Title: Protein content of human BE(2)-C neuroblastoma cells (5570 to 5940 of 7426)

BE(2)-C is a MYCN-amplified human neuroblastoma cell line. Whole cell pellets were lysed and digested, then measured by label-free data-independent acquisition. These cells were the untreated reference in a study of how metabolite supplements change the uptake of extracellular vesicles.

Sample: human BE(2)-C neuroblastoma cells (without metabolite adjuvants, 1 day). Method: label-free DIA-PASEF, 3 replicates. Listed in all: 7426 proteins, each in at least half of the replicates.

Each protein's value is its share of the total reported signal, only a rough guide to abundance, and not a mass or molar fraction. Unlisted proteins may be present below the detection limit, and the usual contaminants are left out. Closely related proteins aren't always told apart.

5570. MAPK12 [P53778]: 11 ppm
5571. PAG1 [Q9NWQ8]: 11 ppm
5572. MON1A [Q86VX9]: 11 ppm
5573. KCMF1 [Q9P0J7]: 11 ppm
5574. PEX6 [Q13608]: 11 ppm
5575. TFDP1 [Q14186]: 11 ppm
5576. SFXN2 [Q96NB2]: 11 ppm
5577. TUBGCP6 [Q96RT7]: 11 ppm
5578. B4GALT7 [Q9UBV7]: 11 ppm
5579. DHX35 [Q9H5Z1]: 11 ppm
5580. SEC61A2 [Q9H9S3]: 11 ppm
5581. TRIM32 [Q13049]: 11 ppm
5582. ZNF316 [A6NFI3]: 11 ppm
5583. ATP2B4 [P23634]: 11 ppm
5584. TAB2 [Q9NYJ8]: 11 ppm
5585. DAXX [Q9UER7]: 11 ppm
5586. EXOC6B [Q9Y2D4]: 11 ppm
5587. LONP2 [Q86WA8]: 11 ppm
5588. FHIP2A [Q5W0V3]: 11 ppm
5589. FNBP1L [Q5T0N5]: 11 ppm
5590. C1GALT1 [Q9NS00]: 11 ppm
5591. MCL1 [Q07820]: 11 ppm
5592. DSN1 [Q9H410]: 11 ppm
5593. GPR50 [Q13585]: 11 ppm
5594. ANXA4 [P09525]: 11 ppm
5595. SPIN2A [Q99865]: 11 ppm
5596. TRIM11 [Q96F44]: 11 ppm
5597. MLST8 [Q9BVC4]: 11 ppm
5598. IBTK [Q9P2D0]: 11 ppm
5599. ZBED1 [O96006]: 11 ppm
5600. TMEM132A [Q24JP5]: 11 ppm
5601. DCAF16 [Q9NXF7]: 11 ppm
5602. MAP3K20 [Q9NYL2]: 11 ppm
5603. MAP4K3 [Q8IVH8]: 11 ppm
5604. MNAT1 [P51948]: 11 ppm
5605. MGRN1 [O60291]: 11 ppm
5606. ANTXR1 [Q9H6X2]: 11 ppm
5607. TRIM16 [O95361]: 11 ppm
5608. CACUL1 [Q86Y37]: 11 ppm
5609. HECTD3 [Q5T447]: 11 ppm
5610. MTUS1 [Q9ULD2]: 11 ppm
5611. F8A1 [P23610]: 11 ppm
5612. TRIM3 [O75382]: 11 ppm
5613. KANSL3 [Q9P2N6]: 11 ppm
5614. ESPL1 [Q14674]: 11 ppm
5615. SNX15 [Q9NRS6]: 11 ppm
5616. SRCAP [Q6ZRS2]: 11 ppm
5617. COX19 [Q49B96]: 11 ppm
5618. UNC5B [Q8IZJ1]: 11 ppm
5619. GTF2H2 [Q13888]: 11 ppm
5620. SNAP47 [Q5SQN1]: 11 ppm
5621. CAPN5 [O15484]: 11 ppm
5622. RNASET2 [O00584]: 11 ppm
5623. PDK3 [Q15120]: 11 ppm
5624. TM7SF3 [Q9NS93]: 11 ppm
5625. IGFBP4 [P22692]: 11 ppm
5626. EPHB3 [P54753]: 11 ppm
5627. SLC26A2 [P50443]: 11 ppm
5628. KIF3B [O15066]: 11 ppm
5629. GTF2H1 [P32780]: 11 ppm
5630. PWWP2A [Q96N64]: 11 ppm
5631. CTNNAL1 [Q9UBT7]: 11 ppm
5632. ARHGAP10 [A1A4S6]: 11 ppm
5633. MFAP3 [P55082]: 11 ppm
5634. BTRC [Q9Y297]: 11 ppm
5635. PTPRK [Q15262]: 11 ppm
5636. SMG5 [Q9UPR3]: 11 ppm
5637. SUPT3H [O75486]: 11 ppm
5638. HERC1 [Q15751]: 11 ppm
5639. FBXL12 [Q9NXK8]: 11 ppm
5640. TTF1 [Q15361]: 11 ppm
5641. NANP [Q8TBE9]: 11 ppm
5642. TMF1 [P82094]: 11 ppm
5643. PDK1 [Q15118]: 11 ppm
5644. CYLD [Q9NQC7]: 11 ppm
5645. TNRC6A [Q8NDV7]: 11 ppm
5646. SIK3 [Q9Y2K2]: 11 ppm
5647. HMGN5 [P82970]: 11 ppm
5648. DDX59 [Q5T1V6]: 11 ppm
5649. KDM5A [P29375]: 11 ppm
5650. ZMYND11 [Q15326]: 11 ppm
5651. DHRSX [Q8N5I4]: 11 ppm
5652. UVRAG [Q9P2Y5]: 11 ppm
5653. SUMF1 [Q8NBK3]: 11 ppm
5654. MMP15 [P51511]: 11 ppm
5655. METTL15 [A6NJ78]: 11 ppm
5656. KNL1 [Q8NG31]: 11 ppm
5657. NFATC2IP [Q8NCF5]: 11 ppm
5658. NPDC1 [Q9NQX5]: 11 ppm
5659. ZDHHC7 [Q9NXF8]: 11 ppm
5660. LCMT2 [O60294]: 11 ppm
5661. EXO1 [Q9UQ84]: 11 ppm
5662. CACTIN [Q8WUQ7]: 11 ppm
5663. NUDT12 [Q9BQG2]: 11 ppm
5664. ATG13 [O75143]: 11 ppm
5665. GMEB2 [Q9UKD1]: 11 ppm
5666. KIAA1191 [Q96A73]: 11 ppm
5667. YEATS2 [Q9ULM3]: 11 ppm
5668. TUT7 [Q5VYS8]: 11 ppm
5669. PIKFYVE [Q9Y2I7]: 11 ppm
5670. IFT88 [Q13099]: 11 ppm
5671. CREBBP [Q92793]: 11 ppm
5672. INPP5F [Q9Y2H2]: 11 ppm
5673. CELF2 [O95319]: 11 ppm
5674. SLC38A2 [Q96QD8]: 11 ppm
5675. INPP4A [Q96PE3]: 11 ppm
5676. CPNE7 [Q9UBL6]: 11 ppm
5677. SLC12A7 [Q9Y666]: 11 ppm
5678. SMAD9 [O15198]: 11 ppm
5679. SP2 [Q02086]: 11 ppm
5680. KCTD10 [Q9H3F6]: 11 ppm
5681. PHC3 [Q8NDX5]: 11 ppm
5682. ASB3 [Q9Y575]: 11 ppm
5683. WLS [Q5T9L3]: 11 ppm
5684. PHF12 [Q96QT6]: 11 ppm
5685. ST3GAL4 [Q11206]: 11 ppm
5686. GNAZ [P19086]: 11 ppm
5687. SMARCAL1 [Q9NZC9]: 11 ppm
5688. INSR [P06213]: 11 ppm
5689. TTC33 [Q6PID6]: 11 ppm
5690. MRM2 [Q9UI43]: 11 ppm
5691. MDK [P21741]: 11 ppm
5692. ZBTB21 [Q9ULJ3]: 11 ppm
5693. ELP6 [Q0PNE2]: 11 ppm
5694. PCGF1 [Q9BSM1]: 11 ppm
5695. HEBP1 [Q9NRV9]: 11 ppm
5696. MAD2L2 [Q9UI95]: 11 ppm
5697. TATDN3 [Q17R31]: 10 ppm
5698. KLF3 [P57682]: 10 ppm
5699. NOCT [Q9UK39]: 10 ppm
5700. FMNL3 [Q8IVF7]: 10 ppm
5701. ZNF800 [Q2TB10]: 10 ppm
5702. ING3 [Q9NXR8]: 10 ppm
5703. ETNK1 [Q9HBU6]: 10 ppm
5704. KIF15 [Q9NS87]: 10 ppm
5705. BLOC1S5 [Q8TDH9]: 10 ppm
5706. ISL2 [Q96A47]: 10 ppm
5707. DCAF11 [Q8TEB1]: 10 ppm
5708. PARVA [Q9NVD7]: 10 ppm
5709. MAN2A1 [Q16706]: 10 ppm
5710. NR2F6 [P10588]: 10 ppm
5711. SFRP1 [Q8N474]: 10 ppm
5712. PIK3R1 [P27986]: 10 ppm
5713. GRAMD1B [Q3KR37]: 10 ppm
5714. PLAT [P00750]: 10 ppm
5715. SULF2 [Q8IWU5]: 10 ppm
5716. VAMP4 [O75379]: 10 ppm
5717. ATCAY [Q86WG3]: 10 ppm
5718. IFT25 [Q9Y547]: 10 ppm
5719. COMMD5 [Q9GZQ3]: 10 ppm
5720. FIRRM [Q9NSG2]: 10 ppm
5721. MAPK8 [P45983]: 10 ppm
5722. VPS37A [Q8NEZ2]: 10 ppm
5723. DPH7 [Q9BTV6]: 10 ppm
5724. ZBTB8OS [Q8IWT0]: 10 ppm
5725. DOCK11 [Q5JSL3]: 10 ppm
5726. MYCBP [Q99417]: 10 ppm
5727. OARD1 [Q9Y530]: 10 ppm
5728. SMPD1 [P17405]: 10 ppm
5729. ADCK1 [Q86TW2]: 10 ppm
5730. TSR3 [Q9UJK0]: 10 ppm
5731. CELSR2 [Q9HCU4]: 10 ppm
5732. ZRSR2 [Q15696]: 10 ppm
5733. BGN [P21810]: 10 ppm
5734. LUZP1 [Q86V48]: 10 ppm
5735. PRKD3 [O94806]: 10 ppm
5736. RIN1 [Q13671]: 10 ppm
5737. ANKRD28 [O15084]: 10 ppm
5738. SAP30 [O75446]: 10 ppm
5739. STAM2 [O75886]: 10 ppm
5740. RNF220 [Q5VTB9]: 10 ppm
5741. GUCY1B1 [Q02153]: 10 ppm
5742. SCAPER [Q9BY12]: 10 ppm
5743. KALRN [O60229]: 10 ppm
5744. ULK3 [Q6PHR2]: 10 ppm
5745. ARFRP1 [Q13795]: 10 ppm
5746. GPCPD1 [Q9NPB8]: 10 ppm
5747. DYM [Q7RTS9]: 10 ppm
5748. IDS [P22304]: 10 ppm
5749. RECQL5 [O94762]: 10 ppm
5750. WRAP53 [Q9BUR4]: 10 ppm
5751. PIAS4 [Q8N2W9]: 10 ppm
5752. EYA3 [Q99504]: 10 ppm
5753. HSPA12A [O43301]: 10 ppm
5754. FBXW8 [Q8N3Y1]: 10 ppm
5755. VMA12 [Q8N511]: 10 ppm
5756. DCP2 [Q8IU60]: 10 ppm
5757. TCF7L2 [Q9NQB0]: 10 ppm
5758. TRIM36 [Q9NQ86]: 10 ppm
5759. FIZ1 [Q96SL8]: 10 ppm
5760. IMPACT [Q9P2X3]: 10 ppm
5761. ZNF362 [Q5T0B9]: 10 ppm
5762. CSRP2 [Q16527]: 10 ppm
5763. BIRC5 [O15392]: 10 ppm
5764. PCDH9 [Q9HC56]: 10 ppm
5765. UBAP1 [Q9NZ09]: 10 ppm
5766. MTF2 [Q9Y483]: 10 ppm
5767. ZBTB33 [Q86T24]: 10 ppm
5768. MEX3D [Q86XN8]: 10 ppm
5769. MKLN1 [Q9UL63]: 10 ppm
5770. TPRG1L [Q5T0D9]: 10 ppm
5771. BCL9 [O00512]: 10 ppm
5772. IP6K1 [Q92551]: 10 ppm
5773. SMG1 [Q96Q15]: 10 ppm
5774. TLCD3A [Q8TBR7]: 10 ppm
5775. METTL5 [Q9NRN9]: 10 ppm
5776. SLC9A1 [P19634]: 10 ppm
5777. ZBTB11 [O95625]: 10 ppm
5778. HOXC4 [P09017]: 10 ppm
5779. RIPK1 [Q13546]: 10 ppm
5780. RBM20 [Q5T481]: 10 ppm
5781. RAB38 [P57729]: 10 ppm
5782. SMIM12 [Q96EX1]: 10 ppm
5783. CALCOCO2 [Q13137]: 9.9 ppm
5784. FBXO11 [Q86XK2]: 9.9 ppm
5785. MEF2D [Q14814]: 9.9 ppm
5786. TMEM131 [Q92545]: 9.9 ppm
5787. TGOLN2 [O43493]: 9.9 ppm
5788. DDHD2 [O94830]: 9.9 ppm
5789. IFT140 [Q96RY7]: 9.9 ppm
5790. MOCS2 [O96007]: 9.9 ppm
5791. SMCR8 [Q8TEV9]: 9.9 ppm
5792. CLASRP [Q8N2M8]: 9.9 ppm
5793. DTNBP1 [Q96EV8]: 9.9 ppm
5794. AS3MT [Q9HBK9]: 9.9 ppm
5795. GPATCH1 [Q9BRR8]: 9.9 ppm
5796. HECTD4 [Q9Y4D8]: 9.9 ppm
5797. PCNX3 [Q9H6A9]: 9.9 ppm
5798. SENP5 [Q96HI0]: 9.9 ppm
5799. TP53BP2 [Q13625]: 9.9 ppm
5800. CENPP [Q6IPU0]: 9.9 ppm
5801. SIX6 [O95475]: 9.9 ppm
5802. WDCP [Q9H6R7]: 9.9 ppm
5803. PUSL1 [Q8N0Z8]: 9.9 ppm
5804. IFT74 [Q96LB3]: 9.9 ppm
5805. CBLL1 [Q75N03]: 9.9 ppm
5806. TAF1 [P21675]: 9.8 ppm
5807. TMEM138 [Q9NPI0]: 9.8 ppm
5808. SUOX [P51687]: 9.8 ppm
5809. GOLGA4 [Q13439]: 9.8 ppm
5810. RNASEH2B [Q5TBB1]: 9.8 ppm
5811. SMG7 [Q92540]: 9.8 ppm
5812. YOD1 [Q5VVQ6]: 9.8 ppm
5813. SNX11 [Q9Y5W9]: 9.8 ppm
5814. SLC25A14 [O95258]: 9.8 ppm
5815. MAGI1 [Q96QZ7]: 9.8 ppm
5816. LRP8 [Q14114]: 9.8 ppm
5817. SEMA4C [Q9C0C4]: 9.8 ppm
5818. ADARB1 [P78563]: 9.8 ppm
5819. TXNRD3 [Q86VQ6]: 9.8 ppm
5820. IFI16 [Q16666]: 9.8 ppm
5821. PKP2 [Q99959]: 9.8 ppm
5822. ZBTB2 [Q8N680]: 9.8 ppm
5823. GSTA4 [O15217]: 9.8 ppm
5824. ENO3 [P13929]: 9.8 ppm
5825. MIS18BP1 [Q6P0N0]: 9.8 ppm
5826. ALDH1L1 [O75891]: 9.8 ppm
5827. CIAO2B [Q9Y3D0]: 9.8 ppm
5828. RECK [O95980]: 9.7 ppm
5829. FUT8 [Q9BYC5]: 9.7 ppm
5830. BARD1 [Q99728]: 9.7 ppm
5831. PYGO2 [Q9BRQ0]: 9.7 ppm
5832. TAX1BP3 [O14907]: 9.7 ppm
5833. MSANTD2 [Q6P1R3]: 9.7 ppm
5834. FBXL16 [Q8N461]: 9.7 ppm
5835. TRIM4 [Q9C037]: 9.7 ppm
5836. LRP6 [O75581]: 9.7 ppm
5837. CRYBG3 [Q68DQ2]: 9.7 ppm
5838. Mgu [P10746]: 9.7 ppm
5839. PPP1R12C [Q9BZL4]: 9.7 ppm
5840. CCDC90B [Q9GZT6]: 9.7 ppm
5841. KIAA0930 [Q6ICG6]: 9.7 ppm
5842. ARL4C [P56559]: 9.7 ppm
5843. SIN3B [O75182]: 9.7 ppm
5844. SLMAP [Q14BN4]: 9.7 ppm
5845. ASF1B [Q9NVP2]: 9.7 ppm
5846. FARP2 [O94887]: 9.7 ppm
5847. PABIR1 [Q96E09]: 9.7 ppm
5848. MFGE8 [Q08431]: 9.7 ppm
5849. FEM1B [Q9UK73]: 9.7 ppm
5850. TTC39C [Q8N584]: 9.6 ppm
5851. MTRR [Q9UBK8]: 9.6 ppm
5852. GOLGA1 [Q92805]: 9.6 ppm
5853. B4GALT5 [O43286]: 9.6 ppm
5854. ZNF8 [P17098]: 9.6 ppm
5855. SLC4A8 [Q2Y0W8]: 9.6 ppm
5856. KDM4B [O94953]: 9.6 ppm
5857. RHOBTB3 [O94955]: 9.6 ppm
5858. CTDP1 [Q9Y5B0]: 9.6 ppm
5859. TMEM186 [Q96B77]: 9.6 ppm
5860. EML5 [Q05BV3]: 9.6 ppm
5861. SCD5 [Q86SK9]: 9.5 ppm
5862. RAB11FIP2 [Q7L804]: 9.5 ppm
5863. AHDC1 [Q5TGY3]: 9.5 ppm
5864. ZNF516 [Q92618]: 9.5 ppm
5865. GPR180 [Q86V85]: 9.5 ppm
5866. TSPYL1 [Q9H0U9]: 9.5 ppm
5867. KLF13 [Q9Y2Y9]: 9.5 ppm
5868. CABIN1 [Q9Y6J0]: 9.5 ppm
5869. FAM234B [A2RU67]: 9.5 ppm
5870. DOCK10 [Q96BY6]: 9.5 ppm
5871. KHDC4 [Q7Z7F0]: 9.5 ppm
5872. NQO1 [P15559]: 9.5 ppm
5873. YPEL5 [P62699]: 9.5 ppm
5874. DCP1B [Q8IZD4]: 9.5 ppm
5875. BLOC1S4 [Q9NUP1]: 9.5 ppm
5876. ESS2 [Q96DF8]: 9.5 ppm
5877. BSDC1 [Q9NW68]: 9.5 ppm
5878. ALKBH8 [Q96BT7]: 9.5 ppm
5879. ZZEF1 [O43149]: 9.5 ppm
5880. OIP5 [O43482]: 9.5 ppm
5881. NSRP1 [Q9H0G5]: 9.5 ppm
5882. OSBPL2 [Q9H1P3]: 9.4 ppm
5883. NSD1 [Q96L73]: 9.4 ppm
5884. RP9 [Q8TA86]: 9.4 ppm
5885. ROGDI [Q9GZN7]: 9.4 ppm
5886. RPS6KA6 [Q9UK32]: 9.4 ppm
5887. CCDC174 [Q6PII3]: 9.4 ppm
5888. ETV6 [P41212]: 9.4 ppm
5889. SIRT3 [Q9NTG7]: 9.4 ppm
5890. TYW5 [A2RUC4]: 9.4 ppm
5891. BANP [Q8N9N5]: 9.4 ppm
5892. PDLIM3 [Q53GG5]: 9.4 ppm
5893. PARD6B [Q9BYG5]: 9.4 ppm
5894. USP31 [Q70CQ4]: 9.4 ppm
5895. PTOV1 [Q86YD1]: 9.4 ppm
5896. TBC1D2B [Q9UPU7]: 9.4 ppm
5897. IFT46 [Q9NQC8]: 9.4 ppm
5898. ADAT3 [Q96EY9]: 9.3 ppm
5899. RCHY1 [Q96PM5]: 9.3 ppm
5900. CENPN [Q96H22]: 9.3 ppm
5901. ANKS1A [Q92625]: 9.3 ppm
5902. PXDN [Q92626]: 9.3 ppm
5903. RASA3 [Q14644]: 9.3 ppm
5904. DUS1L [Q6P1R4]: 9.3 ppm
5905. RPUSD3 [Q6P087]: 9.3 ppm
5906. ZDHHC17 [Q8IUH5]: 9.3 ppm
5907. FAM219B [Q5XKK7]: 9.3 ppm
5908. PGBD5 [Q8N414]: 9.3 ppm
5909. CTSF [Q9UBX1]: 9.3 ppm
5910. LYSMD1 [Q96S90]: 9.3 ppm
5911. ITGA6 [P23229]: 9.3 ppm
5912. MYO5C [Q9NQX4]: 9.3 ppm
5913. NKTR [P30414]: 9.3 ppm
5914. GPC1 [P35052]: 9.3 ppm
5915. UBR2 [Q8IWV8]: 9.2 ppm
5916. USP4 [Q13107]: 9.2 ppm
5917. ADAM15 [Q13444]: 9.2 ppm
5918. PHACTR4 [Q8IZ21]: 9.2 ppm
5919. PRMT9 [Q6P2P2]: 9.2 ppm
5920. LAMA5 [O15230]: 9.2 ppm
5921. ROBO1 [Q9Y6N7]: 9.2 ppm
5922. NCOA2 [Q15596]: 9.2 ppm
5923. CCDC91 [Q7Z6B0]: 9.2 ppm
5924. FCHSD2 [O94868]: 9.2 ppm
5925. TRAPPC10 [P48553]: 9.2 ppm
5926. TMEM120B [A0PK00]: 9.2 ppm
5927. DENND4B [O75064]: 9.2 ppm
5928. RBM45 [Q8IUH3]: 9.2 ppm
5929. PHRF1 [Q9P1Y6]: 9.2 ppm
5930. BRWD1 [Q9NSI6]: 9.2 ppm
5931. SEPTIN10 [Q9P0V9]: 9.2 ppm
5932. E2F4 [Q16254]: 9.2 ppm
5933. FAM111B [Q6SJ93]: 9.2 ppm
5934. ERICH1 [Q86X53]: 9.2 ppm
5935. CASZ1 [Q86V15]: 9.1 ppm
5936. SINHCAF [Q9NP50]: 9.1 ppm
5937. KCTD17 [Q8N5Z5]: 9.1 ppm
5938. PDCD7 [Q8N8D1]: 9.1 ppm
5939. FHL3 [Q13643]: 9.1 ppm
5940. TRIM65 [Q6PJ69]: 9.1 ppm